## SMARCB1 (SWI/SNF-related matrix-associated actin-dependent regulator of chromatin subfamily B member 1), Bos taurus

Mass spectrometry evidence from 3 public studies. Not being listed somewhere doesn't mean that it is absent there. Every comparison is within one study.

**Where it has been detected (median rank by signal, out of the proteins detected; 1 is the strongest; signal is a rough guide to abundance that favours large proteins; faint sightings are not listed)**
peripheral blood lymphocytes  no. 1100 of 1900 (1 study)
myoblasts  no. 2200 of 4800 (1 study)

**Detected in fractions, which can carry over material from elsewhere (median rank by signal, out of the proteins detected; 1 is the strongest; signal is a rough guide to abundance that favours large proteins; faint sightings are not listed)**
endometrium, decellularized extracellular matrix  no. 560 of 1900 (1 study)

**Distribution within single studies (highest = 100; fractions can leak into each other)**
endometrium decellularized extracellular matrix 100, oviduct decellularized extracellular matrix 56, ovarian medulla decellularized extracellular matrix 39, ovarian cortex decellularized extracellular matrix 29

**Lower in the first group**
conventional differentiation medium vs undifferentiated myoblasts in myoblast medium, in primary bovine myoblast lines derived from skeletal muscle and expanded in culture: 1.4-fold (n=2)

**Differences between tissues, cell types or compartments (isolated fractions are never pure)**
endometrium vs oviduct, in Bos taurus decellularized extracellular matrix: 1.8-fold higher (n=10)